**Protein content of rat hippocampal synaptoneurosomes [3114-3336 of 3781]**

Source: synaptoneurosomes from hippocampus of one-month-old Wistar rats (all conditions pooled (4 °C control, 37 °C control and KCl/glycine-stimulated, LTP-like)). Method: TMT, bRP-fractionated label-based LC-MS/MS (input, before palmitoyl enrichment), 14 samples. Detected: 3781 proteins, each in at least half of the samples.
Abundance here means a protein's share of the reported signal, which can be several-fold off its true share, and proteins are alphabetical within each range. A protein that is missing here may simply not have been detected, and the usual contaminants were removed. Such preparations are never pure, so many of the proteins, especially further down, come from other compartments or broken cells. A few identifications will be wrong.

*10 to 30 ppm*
A0A0G2K394; Aacs (Acetoacetyl-CoA synthetase); Abca1 (ATP binding cassette subfamily A member 1); Abhd17a (Alpha/beta hydrolase domain-containing protein 17A); Ache (Acetylcholinesterase); Adcy1 (Adenylate cyclase type 1); Adcy8 (Adenylate cyclase type 8); Afap1 (Actin filament-associated protein 1); Aida (Axin interactor, dorsalization-associated protein); Akt1s1 (AKT1 substrate 1); Alpl (Alkaline phosphatase, tissue-nonspecific isozyme); Amacr (Alpha-methylacyl-CoA racemase); Ankrd13d (Ankyrin repeat domain 13D); Ano10 (Anoctamin); Arhgap12 (Rho GTPase-activating protein 12); Arl1 (ADP-ribosylation factor-like protein 1); Asph (Aspartyl/asparaginyl beta-hydroxylase); Ass1 (Argininosuccinate synthase); Atg2b (Autophagy related 2B); Atl3 (Atlastin-3); Atxn2l (Atxn2l protein); Birc6 (Baculoviral IAP repeat-containing 6); Bltp3a (Bridge-like lipid transfer protein family member 3A); Bnip1 (Vesicle transport protein SEC20); Bpgm (Phosphoglycerate mutase); Brk1 (Protein BRICK1).
C2cd4c; C2cd5 (C2 domain-containing protein 5); Cacnb2 (Voltage-dependent L-type calcium channel subunit beta-2); Ccdc175 (Coiled-coil domain-containing protein 175); Cd34 (CD34 antigen isoform 2); Cd99 (Cd99 protein); Cdh6 (Cadherin-6); Chmp7 (Charged multivesicular body protein 7); Clstn1 (Calsyntenin-1); Cmc1 (C-x(9)-C motif containing 1); Cntn4 (Contactin-4); Commd1 (COMM domain-containing protein 1); Crot (Peroxisomal carnitine O-octanoyltransferase); Csmd1 (CUB and Sushi multiple domains 1); Csmd2 (CUB and Sushi multiple domains 2); Csnk1e (non-specific serine/threonine protein kinase); Cth (Cystathionine gamma-lyase); Cul4a (Cullin-4A); Dcaf7; Dcc (Netrin receptor DCC); Ddo (D-aspartate oxidase); Ddx23 (RNA helicase); Dgkd (Diacylglycerol kinase); Dhx8 (ATP-dependent RNA helicase DHX8); Diras1 (DIRAS family GTPase 1); Dlgap1 (Disks large-associated protein 1).
Dlgap2 (DLG associated protein 2); Dnajb2 (LOC689593 protein); Dnajc7 (DnaJ homolog subfamily C member 7); Dock7 (Dedicator of cytokinesis 7); Dpy19l3 (Dpy-19 like C-mannosyltransferase 3); Dusp15 (Dual specificity protein phosphatase 15); Dut (Deoxyuridine 5'-triphosphate nucleotidohydrolase); Efl1 (Elongation factor-like GTPase 1); Eif3k (Eukaryotic translation initiation factor 3 subunit K); Emc7 (Endoplasmic reticulum membrane protein complex subunit 7); Eri3 (ERI1 exoribonuclease family member 3); Ewsr1 (EWS RNA-binding protein 1); Faf1 (FAS-associated factor 1); Farsb (Phenylalanine--tRNA ligase beta subunit); Fbxo7 (F-box only protein 7); Fdx2 (Ferredoxin-2, mitochondrial); Fgd4 (FYVE, RhoGEF and PH domain-containing protein 4); Fip1l1 (Pre-mRNA 3'-end-processing factor FIP1); Fmn2 (Formin 2); Fundc1 (FUN14 domain-containing protein 1); Fut8 (Alpha-(1,6)-fucosyltransferase); Gaa (Lysosomal alpha-glucosidase); Gatd1 (Glutamine amidotransferase-like class 1 domain-containing protein 1); Gba2 (Non-lysosomal glucosylceramidase); Gigyf2 (GRB10 interacting GYF protein 2); Glb1 (Beta-galactosidase).
Gnpda2 (Glucosamine-6-phosphate isomerase); Golga7b (Golgin A7 family, member B); Habp4 (Intracellular hyaluronan-binding protein 4); Herc1 (HECT and RLD domain containing E3 ubiquitin protein ligase family member 1); Hnrnpll (Heterogeneous nuclear ribonucleoprotein L-like); Iba57 (Iron-sulfur cluster assembly factor IBA57, mitochondrial); Jakmip2 (Janus kinase and microtubule interacting protein 2); Kazn (Kazrin); Kcna2 (Potassium voltage-gated channel subfamily A member 2); Kcnc4/Kcnc2 (Voltage-gated potassium channel KCNC4); Kcnq3 (Potassium voltage-gated channel subfamily KQT member 3); Kpna1 (Importin subunit alpha-5); Lactb (Serine beta-lactamase-like protein LACTB, mitochondrial); Lactb2 (Endoribonuclease LACTB2); Lars2 (leucine--tRNA ligase); Lin7b (Protein lin-7 homolog B); Lpcat3 (Lysophospholipid acyltransferase 5); Lrp1b (LDL receptor related protein 1B); Lrrtm1 (Leucine-rich repeat transmembrane neuronal protein 1); Lsm12 (LSM12 homolog); Maea (E3 ubiquitin-protein transferase MAEA); Marchf5 (E3 ubiquitin-protein ligase MARCHF5); Matk (Megakaryocyte-associated tyrosine-protein kinase); Megf8 (Multiple epidermal growth factor-like domains protein 8); Mfsd6 (Major facilitator superfamily domain-containing protein 6); Mgrn1 (E3 ubiquitin-protein ligase MGRN1).
Mix23 (Protein MIX23); Mrpl21 (Large ribosomal subunit protein bL21m); Mrpl9 (Large ribosomal subunit protein bL9m); Mrps27 (Small ribosomal subunit protein mS27); Mrps33 (Small ribosomal subunit protein mS33); Mt-nd4 (NADH-ubiquinone oxidoreductase chain 4); Mul1 (Mitochondrial ubiquitin ligase activator of NFKB 1); Myl6b; Myo1b (Unconventional myosin-Ib); Nme7 (Nucleoside diphosphate kinase homolog 7); Nmt1 (Glycylpeptide N-tetradecanoyltransferase 1); Nrgn (Neurogranin); Nrip3 (Nuclear receptor interacting protein 3); Ntng2 (Netrin-G2); Nufip2 (Nuclear FMR1 interacting protein 2); Nup107 (Nuclear pore complex protein Nup107); Nup205 (Nucleoporin 205); Nup214 (Nucleoporin 214); Nup54 (Nuclear pore complex protein Nup54); Ociad2 (OCIA domain containing 2); Olfm2 (Noelin-2); Orai1 (Calcium release-activated calcium channel protein 1); Oxa1l (OXA1L, mitochondrial inner membrane protein); Pacsin3 (Protein kinase C and casein kinase substrate in neurons 3); Panx1 (Pannexin-1); Pars2 (Probable proline--tRNA ligase, mitochondrial).
Pcdhb8 (Protocadherin beta 4); Pde6d (Retinal rod rhodopsin-sensitive cGMP 3',5'-cyclic phosphodiesterase subunit delta); Pea15 (Astrocytic phosphoprotein PEA-15); Pef1 (Peflin); Pelo (Protein pelota homolog); Pex11b (Peroxisomal biogenesis factor 11 beta); Phkb (Phosphorylase b kinase regulatory subunit); Pir (Pirin); Pkp2 (Plakophilin-2); Pla2g6 (85/88 kDa calcium-independent phospholipase A2); Plxnd1 (Plexin-D1); Pmm2 (Phosphomannomutase); Pnpt1 (Polyribonucleotide nucleotidyltransferase 1, mitochondrial); Pofut1 (GDP-fucose protein O-fucosyltransferase 1); Poldip2 (Polymerase delta-interacting protein 2); Psme2 (Proteasome activator complex subunit 2); Psph (Phosphoserine phosphatase); Ptrhd1 (peptidyl-tRNA hydrolase); Q4G008 (Uncharacterized protein KIAA0930 homolog); Q642A4 (UPF0598 protein C8orf82 homolog); Rab12 (Ras-related protein Rab-12); Rars1 (Arginine--tRNA ligase, cytoplasmic); Rbm14 (RNA-binding protein 14); Rbm39 (RNA-binding protein 39); Rbmxrtl/Rbmxl1 (RNA-binding motif protein, X chromosome retrogene-like); Reps2 (RALBP1 associated Eps domain containing 2).
Retreg3 (Fam134c protein); RGD1302996 (Uncharacterized protein C6orf136 homolog); Rmc1 (Regulator of MON1-CCZ1 complex); Rmnd1 (Required for meiotic nuclear division 1 homolog); Rnf170; Rnf214 (Ring finger protein 214); Rnps1 (RNA-binding protein with serine-rich domain 1); Rock1 (Rho-associated protein kinase 1); Rundc3a (RUN domain-containing protein 3A); Sacs (Sacsin); Samd14 (Sterile alpha motif domain-containing protein 14); Scfd2 (Sec1 family domain containing 2); Scpep1 (Retinoid-inducible serine carboxypeptidase); Scrg1 (Scrapie-responsive protein 1); Scrib (Protein scribble homolog); Sdsl (Serine dehydratase-like); Selenom (Selenoprotein M); Sf3a2 (Splicing factor 3A subunit 2); Shfl (Shiftless antiviral inhibitor of ribosomal frameshifting protein homolog); Slc12a6 (Solute carrier family 12, member 6); Slc12a9 (Solute carrier family 12 member 9); Slc20a2 (Sodium-dependent phosphate transporter 2); Slc25a36 (Solute carrier family 25 member 36); Slc4a3 (Anion exchange protein 3); Slirp (SRA stem-loop-interacting RNA-binding protein, mitochondrial); Slitrk5 (SLIT and NTRK-like family, member 5).
Slmap (Sarcolemmal membrane-associated protein); Snrpa (U1 small nuclear ribonucleoprotein A); Snw1 (SNW domain-containing protein 1); Snx13 (Sorting nexin 13); Specc1 (Sperm antigen with calponin homology and coiled-coil domains 1); Speg (Striated muscle-specific serine/threonine-protein kinase); Spred2 (Sprouty-related, EVH1 domain-containing protein 2); Spry2 (Protein sprouty homolog 2); Srsf10 (Serine/arginine-rich splicing factor 10); Stx18 (Syntaxin-18); Syvn1 (RING-type E3 ubiquitin transferase); Tax1bp3 (Tax1-binding protein 3); Thnsl1 (Threonine synthase-like 1); Tm9sf2 (Transmembrane 9 superfamily member 2); Tmem245 (Transmembrane protein 245); Tnpo1 (Transportin-1); Trappc4 (Trafficking protein particle complex subunit 4); Trappc5 (Trafficking protein particle complex subunit 5); Trim32 (E3 ubiquitin-protein ligase TRIM32); Tsc1 (Hamartin); Ttpal (Alpha tocopherol transfer protein like); Tubgcp3 (Tubulin gamma complex component 3); Txndc17 (Thioredoxin domain-containing protein 17); U2af2 (Splicing factor U2AF subunit); Ube2j1 (Ubiquitin-conjugating enzyme E2, J1); Ube3c (Ubiquitin-protein ligase E3C).
Ubtf (Nucleolar transcription factor 1); Usp47 (Ubiquitin carboxyl-terminal hydrolase); Vangl2 (Vang-like protein 2); Vps33a (Vacuolar protein sorting-associated protein 33A); Vps39 (VPS39 subunit of HOPS complex); Vps51 (Vacuolar protein sorting-associated protein 51 homolog); Vwa8 (von Willebrand factor A domain-containing protein 8); Washc4 (WASH complex subunit 4); Wdr20 (WD repeat-containing protein 20); Wdr77 (Methylosome protein WDR77); Wwp1 (E3 ubiquitin-protein ligase); Yipf3 (Protein YIPF3); Zdhhc5 (Palmitoyltransferase ZDHHC5); Znf365 (Protein ZNF365); Zzef1 (Zinc finger ZZ-type and EF-hand domain containing 1).